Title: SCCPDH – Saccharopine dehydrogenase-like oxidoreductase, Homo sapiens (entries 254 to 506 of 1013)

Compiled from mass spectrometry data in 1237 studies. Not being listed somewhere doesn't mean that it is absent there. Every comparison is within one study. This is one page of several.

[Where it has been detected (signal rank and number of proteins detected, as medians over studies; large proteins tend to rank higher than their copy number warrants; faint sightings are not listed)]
  olfactory bulb  no. 930 of 3000 (2 studies, 540 to 1300)
  iPSC-derived cortical neurons  no. 1300 of 5500 (2 studies, 1100 to 1400)
  brain microvascular endothelial cells  no. 1200 of 4900 (5 studies, 660 to 2400)
  meninges  no. 900 of 2800 (2 studies, 780 to 1000)
  QH cells  no. 1000 of 3500 (1 study)
  kidney  no. 960 of 3200 (7 studies, 450 to 3000)
  IMR-90 cells  no. 1500 of 7500 (1 study)
  HBLAK cells  no. 840 of 2400 (1 study)
  pancreas  no. 1200 of 4500 (5 studies, 1000 to 2600)
  urothelial tumoroids  no. 1100 of 3800 (1 study)
  intestinal organoid monolayers (Homo sapiens with microbial community)  no. 1400 of 6300 (1 study)
  fibroblasts (Homo sapiens with Human betaherpesvirus 5)  no. 1400 of 6900 (1 study)
  double-positive cells  no. 1300 of 5800 (1 study)
  MKN45 cells  no. 860 of 2400 (1 study)
  Huh7 xenograft tumor (Homo sapiens with Mus musculus)  no. 1200 of 4400 (1 study)
  T-ALL cells  no. 1200 of 4800 (2 studies, 1000 to 1400)
  HFFF-TERT fibroblasts (Homo sapiens with human cytomegalovirus)  no. 1300 of 5800 (1 study)
  iPSC-derived neurons  no. 1500 of 6900 (5 studies, 690 to 1700)
  lung airway cells  no. 680 of 1500 (1 study)
  muscle-tendon tissue  no. 970 of 3000 (1 study)
  placental villi (Homo sapiens with Zika virus)  no. 1000 of 3200 (1 study)
  HLE-B3 cells  no. 1200 of 4600 (1 study)
  iPSC-derived cardiac cells  no. 1500 of 6800 (1 study)
  LM3 cells  no. 1300 of 5300 (1 study)
  articular chondrocytes  no. 1500 of 7200 (1 study)
  midbrain organoids  no. 1200 of 4400 (2 studies, 1000 to 1400)
  UT-7 cells  no. 1400 of 5900 (1 study)
  placental villi  no. 1000 of 3200 (1 study)
  HaCaT cells  no. 1700 of 8400 (3 studies, 1400 to 3500)
  diffuse intrinsic pontine glioma cells  no. 920 of 2600 (1 study)
  Purkinje cells  no. 1100 of 3400 (1 study)
  neurons  no. 1400 of 5800 (1 study)
  intrahepatic cholangiocarcinoma cell lines  no. 940 of 2700 (1 study)
  skin fibroblasts  no. 1200 of 4100 (9 studies, middle half 920 to 2000)
  NCH82 cells  no. 930 of 2600 (1 study)
  aortic endothelial cells  no. 1400 of 6100 (2 studies, 910 to 1900)
  kidney cortex  no. 1200 of 4600 (2 studies, 1100 to 1400)
  Ewing sarcoma cells  no. 1600 of 7300 (1 study)
  fibroblasts  no. 1400 of 5700 (6 studies, 710 to 3600)
  MOLT-4 cells  no. 1400 of 5600 (2 studies, 1100 to 1600)
  Panc-1 cells  no. 1400 of 6200 (6 studies, 580 to 2200)
  cardiac organoids  no. 1300 of 5200 (2 studies, 720 to 2000)
  C3A cells  no. 1100 of 3400 (1 study)
  bladder cancer cell lines  no. 1300 of 4900 (1 study)
  intermediate monocytes  no. 1200 of 4100 (1 study)
  UMRC-2 cells  no. 910 of 2400 (1 study)
  THP-1 macrophages  no. 1300 of 4800 (9 studies, middle half 990 to 1500)
  colorectal tumor  no. 1200 of 4000 (5 studies, 710 to 1500)
  DKFZ-BT40 cells  no. 1400 of 5600 (1 study)
  Jurkat cells  no. 1400 of 5900 (18 studies, middle half 1100 to 1900)
  temporal lobe  no. 1200 of 3800 (1 study)
  AC16 cells  no. 1500 of 6500 (2 studies, 1100 to 2000)
  glioblastoma stem cells  no. 1000 of 2900 (2 studies, 480 to 1600)
  A1847 cells  no. 1300 of 4400 (1 study)
  PEER cells  no. 1100 of 3400 (1 study)
  pancreatic ductal adenocarcinoma xenograft (Homo sapiens with Mus musculus)  no. 1000 of 2800 (1 study)
  SCaBER cells  no. 1400 of 5400 (1 study)
  pericytes  no. 1500 of 6500 (1 study)
  thymus  no. 1100 of 3100 (1 study)
  RT-112 cells  no. 970 of 2600 (2 studies, 880 to 1100)
  olfactory mucosa  no. 1100 of 3300 (1 study)
  HepAD38 cells  no. 1300 of 4400 (1 study)
  bone marrow mesenchymal stem cells  no. 1200 of 4000 (3 studies, 980 to 3300)
  valve interstitial cells  no. 1700 of 7600 (1 study)
  OCI-AML3 cells  no. 1400 of 5200 (2 studies, 1200 to 1600)
  thrombus  no. 810 of 1800 (2 studies, 790 to 830)
  honeycomb cyst airway  no. 1200 of 3500 (1 study)
  right atrial appendage  no. 1200 of 3900 (1 study)
  pancreatic cancer cells  no. 1500 of 6300 (3 studies, 870 to 1600)
  U-87 MG cells  no. 1700 of 7400 (3 studies, 780 to 2400)
  induced hepatocytes  no. 1500 of 5900 (1 study)
  SU.86.86 cells  no. 1700 of 7900 (1 study)
  colon organoids  no. 1400 of 5400 (2 studies, 1200 to 1700)
  Huh7 cells (Homo sapiens with SARS coronavirus)  no. 1600 of 6500 (1 study)
  MOLM-13 cells  no. 1500 of 5800 (3 studies, 960 to 2500)
  CA1 region of hippocampus  no. 1400 of 5300 (1 study)
  MD55A3 cells  no. 1700 of 7700 (1 study)
  D283 Med cells  no. 1900 of 9600 (1 study)
  A673 cells  no. 1500 of 5900 (2 studies, 370 to 2700)
  MKL-1 cells (Homo sapiens with Merkel cell polyomavirus)  no. 1200 of 3900 (1 study)
  LOUCY cells  no. 1200 of 3600 (1 study)
  anterior lens capsule  no. 1500 of 5500 (1 study)
  kidney tubulointerstitium  no. 1600 of 6800 (1 study)
  SKOV3-IP1 cells  no. 1600 of 6300 (1 study)
  MUTZ-3 cells  no. 1300 of 4200 (1 study)
  A375 cells  no. 1500 of 5900 (14 studies, middle half 1000 to 2300)
  cortical plate  no. 1000 of 2600 (1 study)
  umbilical vein endothelial cells  no. 1500 of 5900 (3 studies, 980 to 1700)
  LUHMES cells  no. 1400 of 4700 (2 studies, 1300 to 1500)
  Flp-In T-REx 293 cells  no. 1800 of 8300 (1 study)
  perirhinal cortex  no. 1400 of 4900 (1 study)
  Hep3B2.1-7 cells  no. 1600 of 6600 (1 study)
  ALL-SIL cells  no. 1200 of 3300 (1 study)
  pancreatic tumor  no. 1800 of 7600 (3 studies, 1700 to 2200)
  VL-17A cells  no. 1600 of 6100 (1 study)
  differentiated SH-SY5Y cells  no. 740 of 1300 (1 study)
  endometrium  no. 1300 of 4000 (1 study)
  type 2 skeletal muscle fibers  no. 890 of 1900 (1 study)
  Ewing sarcoma xenograft tumors (Homo sapiens with Mus musculus)  no. 1500 of 5600 (1 study)
  1321N1 cells  no. 2100 of 11000 (1 study)
  MO3.13 cells  no. 930 of 2000 (2 studies, 560 to 1300)
  chronic lymphocytic leukemia cells  no. 1300 of 3800 (3 studies, 600 to 1300)
  KARPAS-45 cells  no. 1200 of 3400 (1 study)
  MEG-01 cells  no. 1800 of 7300 (2 studies, 1600 to 1900)
  telencephalic organoids  no. 1600 of 5900 (1 study)
  MV4-11 cells  no. 1700 of 6300 (6 studies, 1100 to 2400)
  NCI-H292 cells  no. 940 of 2000 (1 study)
  lung  no. 1300 of 4000 (8 studies, middle half 1200 to 1700)
  CCRF-CEM cells  no. 1300 of 3600 (1 study)
  EOL-1 cells  no. 1600 of 5900 (1 study)
  hTERT-BJ-5ta fibroblasts  no. 1000 of 2300 (1 study)
  ARPE-19 cells  no. 1700 of 6600 (2 studies, 1100 to 2300)
  H1944 cells  no. 1100 of 2700 (1 study)
  dermal fibroblasts  no. 1500 of 5300 (10 studies, middle half 1300 to 1700)
  gastric cancer cell lines  no. 1800 of 7500 (1 study)
  sensorimotor cortex  no. 1200 of 3200 (1 study)
  hippocampus  no. 1400 of 4100 (4 studies, 660 to 1700)
  iris  no. 1100 of 2800 (1 study)
  liver microtissues  no. 770 of 1300 (1 study)
  pancreatic duct-like organoids  no. 1500 of 5200 (2 studies, 1100 to 2000)
  prostate cancer cells  no. 1900 of 8400 (2 studies, 1900 to 2000)
  cholangiocytes  no. 1800 of 7500 (1 study)
  SW480 cells  no. 1800 of 7400 (6 studies, 1500 to 2500)
  iPSC-derived astrocytes (Homo sapiens with JC polyomavirus)  no. 1900 of 7600 (1 study)
  colon mucosa  no. 1300 of 3700 (4 studies, 950 to 2200)
  colorectal adenoma  no. 1600 of 5200 (2 studies, 1100 to 2000)
  left atrial appendage  no. 1000 of 2200 (1 study)
  CD8+ CAR-T cells  no. 1700 of 6400 (1 study)
  Huh7 cells (Homo sapiens with Poliovirus)  no. 910 of 1800 (1 study)
  cervical squamous cell carcinoma cells  no. 1700 of 6300 (1 study)
  transplanted colon organoids  no. 1500 of 4700 (1 study)
  NALM-6 cells  no. 2000 of 8100 (1 study)
  SK-N-SH cells (Homo sapiens with Severe acute respiratory syndrome coronavirus 2)  no. 1500 of 4600 (1 study)
  SW620 cells  no. 1800 of 6700 (4 studies, 1300 to 2100)
  sonicate fluid  no. 1200 of 2700 (1 study)
  LNCaP cells  no. 1700 of 6000 (7 studies, 720 to 5900)
  breast  no. 1700 of 5900 (3 studies, 1500 to 1800)
  SU-DIPGXIII cells  no. 1100 of 2600 (1 study)
  brainstem organoids  no. 1200 of 3000 (1 study)
  A549 cells (Homo sapiens with Influenza B virus)  no. 1600 of 5300 (1 study)
  Calu-3 cells (Homo sapiens with Severe acute respiratory syndrome coronavirus 2)  no. 1900 of 7400 (4 studies, 1200 to 2600)
  middle temporal gyrus  no. 1300 of 3200 (1 study)
  jejunal mucosa  no. 1800 of 6400 (1 study)
  HFF cells infected with parasites (Toxoplasma gondii with Homo sapiens)  no. 1400 of 4000 (1 study)
  monocytes  no. 1200 of 2900 (4 studies, 730 to 1400)
  kidney tubular epithelial cells  no. 2200 of 9200 (1 study)
  A549 cells (Homo sapiens with Influenza A virus)  no. 1900 of 7100 (4 studies, 1400 to 2400)
  LS174T cells  no. 1700 of 6000 (1 study)
  SUP-T1 cells  no. 1200 of 2700 (2 studies, 1000 to 1300)
  olfactory neuroepithelial cells  no. 1200 of 2900 (1 study)
  MCF-7 cells  no. 1600 of 4800 (22 studies, middle half 1200 to 2000)
  IGROV1 cells  no. 1600 of 5200 (1 study)
  DLD-1 cells  no. 1600 of 4600 (7 studies, 1200 to 2500)
  MCF7-TR cells  no. 820 of 1300 (1 study)
  BJ-5ta cells  no. 1800 of 6400 (1 study)
  NCI-H23 cells  no. 1800 of 6100 (2 studies, 1600 to 2000)
  cardiac fibroblasts  no. 1300 of 3200 (2 studies)
  pluripotent stem cell-derived neurons  no. 1500 of 4100 (1 study)
  1411H cells  no. 1000 of 2100 (1 study)
  Huh-7 Lunet cells  no. 1200 of 2700 (1 study)
  HMy2.C1R cells  no. 2000 of 7700 (1 study)
  myotubes  no. 1200 of 2500 (3 studies, 1100 to 1800)
  MCF10A cells  no. 1800 of 6000 (8 studies, middle half 1400 to 3300)
  PC-3 and PC-3M cells  no. 1200 of 2600 (1 study)
  OVCAR-8 cells  no. 1800 of 6000 (3 studies, 580 to 2000)
  frontal lobe  no. 1300 of 3000 (1 study)
  NUGC-4 cells  no. 1100 of 2300 (1 study)
  T24 cells  no. 1800 of 5700 (3 studies, 1500 to 2000)
  KG-1a cells  no. 1800 of 6000 (1 study)
  cortical neurons  no. 1100 of 2200 (1 study)
  hESC-derived organoids  no. 2000 of 7200 (1 study)
  internal thoracic artery endothelial cells  no. 1300 of 3000 (1 study)
  WaGa cells (Homo sapiens with Merkel cell polyomavirus)  no. 1500 of 4200 (1 study)
  MDA-MB-231 cells  no. 1600 of 4700 (35 studies, middle half 1300 to 2200)
  bone marrow leukemic blasts  no. 1100 of 2200 (1 study)
  IMR-32 cells  no. 1300 of 3200 (1 study)
  P12-ICHIKAWA cells  no. 1400 of 3300 (1 study)
  stem cell-derived islets  no. 1600 of 4700 (1 study)
  pancreatic neuroendocrine neoplasm  no. 2000 of 7000 (1 study)
  WM239A cells  no. 2000 of 7200 (1 study)
  hTERT RPE-1 cells  no. 2000 of 7100 (3 studies, 1500 to 2000)
  OV81.2 cells  no. 2000 of 7200 (1 study)
  MelJuSo cells  no. 1700 of 5000 (2 studies, 1500 to 1900)
  hepatic progenitor cells  no. 1400 of 3400 (1 study)
  RPE1 cells  no. 1500 of 3800 (4 studies, 1200 to 1800)
  cytotrophoblast progenitor cells  no. 1300 of 2900 (1 study)
  visceral adipose tissue  no. 1200 of 2400 (2 studies, 1100 to 1200)
  pancreatic islets  no. 1700 of 4700 (3 studies, 630 to 2100)
  K562 cells  no. 1900 of 6000 (22 studies, middle half 1300 to 2100)
  pericytes (Homo sapiens with Severe acute respiratory syndrome coronavirus 2)  no. 2000 of 6500 (1 study)
  HCT-15 cells  no. 1800 of 5400 (1 study)
  CHME3 cells  no. 1500 of 3800 (1 study)
  SK-N-BE(2) cells  no. 2000 of 6600 (2 studies, 1700 to 2300)
  lentoid bodies  no. 2300 of 8700 (1 study)
  293T cells  no. 2100 of 7600 (1 study)
  iPSC-derived midbrain progenitor cells  no. 2000 of 6700 (1 study)
  pericytes (Homo sapiens with Human immunodeficiency virus 1 with Severe acute respiratory syndrome coronavirus 2)  no. 2000 of 6500 (1 study)
  TEX cells  no. 2000 of 6800 (1 study)
  liver sinusoidal endothelial cells  no. 2000 of 6800 (1 study)
  MOLT-16 cells  no. 1400 of 3400 (1 study)
  SNU-C5 cells (Homo sapiens with Escherichia coli)  no. 2300 of 9100 (1 study)
  HPB-ALL cells  no. 1400 of 3200 (1 study)
  HPAC cells  no. 1900 of 6100 (1 study)
  iPSC-derived neuronal cells  no. 2200 of 7600 (1 study)
  Ishikawa cells  no. 1800 of 5400 (2 studies, 1800 to 1900)
  iPSC-derived retinal pigment epithelium  no. 2200 of 7600 (1 study)
  nasal mucosa  no. 1600 of 4000 (1 study)
  293T cells (Homo sapiens with Severe acute respiratory syndrome coronavirus 2)  no. 2200 of 7600 (1 study)
  H292 cells  no. 1000 of 1700 (1 study)
  Hs 578T cells  no. 1900 of 5600 (2 studies, 1600 to 2100)
  H226 cells  no. 1400 of 3100 (1 study)
  peripheral blood mononuclear cells  no. 1900 of 5900 (5 studies, 490 to 2400)
  endothelial cells  no. 1700 of 4300 (1 study)
  SeAx cells  no. 1500 of 3500 (1 study)
  H4 cells  no. 1800 of 5100 (1 study)
  HFFF-TERT fibroblasts (Homo sapiens with Human betaherpesvirus 5)  no. 2100 of 7000 (2 studies, 1400 to 2800)
  KYSE-270 cells  no. 2300 of 8300 (1 study)
  SET-2 cells  no. 2000 of 5900 (1 study)
  K029A cells  no. 2100 of 6600 (1 study)
  BT-474 cells  no. 1900 of 5600 (3 studies, 1300 to 2900)
  SK-MEL-28 cells  no. 2100 of 7000 (2 studies, 1100 to 3200)
  LS180 cells  no. 2700 of 11000 (1 study)
  BJ fibroblasts  no. 1300 of 2500 (1 study)
  SK-N-BE(2)-C cells  no. 1800 of 4700 (1 study)
  A549 cells  no. 2100 of 6300 (26 studies, middle half 1500 to 2600)
  NIH:OVCAR-3 cells  no. 1800 of 4900 (1 study)
  coronary artery endothelial cells  no. 1400 of 3100 (3 studies, 1200 to 1700)
  monocyte-derived mature dendritic cells (Homo sapiens with Human alphaherpesvirus 1)  no. 1600 of 3900 (1 study)
  iPSC-derived neural cells  no. 2400 of 8300 (1 study)
  astrocytes (Homo sapiens with Human immunodeficiency virus 1 with Severe acute respiratory syndrome coronavirus 2)  no. 1900 of 5600 (1 study)
  blastocyst  no. 2000 of 5800 (1 study)
  A549-ACE2 cells (Homo sapiens with Severe acute respiratory syndrome-related coronavirus)  no. 2000 of 5700 (1 study)
  melanoma  no. 2200 of 7300 (3 studies, 2200 to 3000)
  LN-229 cells  no. 1400 of 2900 (1 study)
  cultured cancer cells  no. 2400 of 8300 (1 study)
  femoral artery  no. 1600 of 3600 (1 study)
  RPTEC/TERT1 cells  no. 1700 of 4000 (1 study)
  teratoma  no. 1500 of 3400 (1 study)
  jejunal enteroids  no. 2200 of 6700 (1 study)
  MCF7 and T47D cells  no. 2300 of 7400 (1 study)
  colon  no. 1800 of 4400 (6 studies, 720 to 3000)
  GSC456 glioblastoma stem cells  no. 2200 of 7000 (1 study)
  neural stem cell spheroids  no. 1400 of 2600 (1 study)
  astrocytes  no. 1700 of 4000 (3 studies, 1100 to 2400)
  PeTa cells  no. 1600 of 3700 (1 study)
  astrocytes (Homo sapiens with Severe acute respiratory syndrome coronavirus 2)  no. 2000 of 5600 (1 study)
  meningioma  no. 1200 of 2100 (1 study)
  thyroid  no. 1200 of 2100 (2 studies, 950 to 1500)
  SK-HEP-1 cells  no. 1600 of 3600 (1 study)
  THP-1 cells (Homo sapiens with Mycobacterium marinum)  no. 1500 of 3100 (1 study)
  myocardium  no. 1400 of 2800 (1 study)
  HEL92.1.7 cells  no. 2100 of 5800 (1 study)
  epidermis  no. 1300 of 2400 (2 studies, 1200 to 1500)